## Tc00.1047053506753.110 (Cytochrome b5-like, putative) in Trypanosoma cruzi

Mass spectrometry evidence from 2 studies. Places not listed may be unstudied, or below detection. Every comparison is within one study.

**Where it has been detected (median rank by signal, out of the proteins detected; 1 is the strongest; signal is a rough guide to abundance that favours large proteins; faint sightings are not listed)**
  cultured cells [rank 420 of 1900 (1 study)]
  cultured cells [rank 610 of 1900 (1 study)]
  epimastigotes [rank 2700 of 7500 (1 study)]
  trypomastigotes [rank 2400 of 3400 (1 study)]